Title: Glutamine withdrawal and TCA cycle metabolites in mitochondrial fractions of human H3K27M DIPG cells

Patient-derived diffuse intrinsic pontine glioma lines with the H3K27M histone mutation (DIPG-IV and DIPG-XVII) were cultured either in regular medium or in medium lacking glutamine. Glutamine is converted to glutamate and then to α-ketoglutarate, which refills the TCA cycle. The authors report that these cells die without glutamine. TCA cycle-related metabolites were quantified by GC-MS in a mitochondrial fraction.

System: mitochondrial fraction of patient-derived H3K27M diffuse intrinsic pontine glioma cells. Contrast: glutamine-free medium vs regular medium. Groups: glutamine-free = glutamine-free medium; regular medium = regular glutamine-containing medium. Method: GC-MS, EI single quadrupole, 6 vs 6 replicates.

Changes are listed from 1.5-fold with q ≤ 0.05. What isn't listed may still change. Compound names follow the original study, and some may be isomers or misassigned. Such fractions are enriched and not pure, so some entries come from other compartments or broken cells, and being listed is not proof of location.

Of 9 compounds compared, 1 was higher and 5 lower in “glutamine-free” than in “regular medium”.

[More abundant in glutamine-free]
Name,Factor,Same direction in
Lactic acid,1.6-fold,6/6

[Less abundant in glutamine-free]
Metabolite,Factor,Same direction in
Aspartic acid,3.8-fold,6/6
Citric acid,2.9-fold,6/6
Succinic acid,2.9-fold,6/6
Malic acid,2.7-fold,6/6
Isocitric acid,1.8-fold,6/6

Without glutamine, aspartate fell most, followed by citrate, succinate and malate, while lactate rose modestly. Aspartate is made from the TCA cycle intermediate oxaloacetate, so this pattern fits a loss of glutamine-driven anaplerosis. The mitochondrial fraction is crude and also contains cytosolic metabolites, and the replicates come from only two cell lines.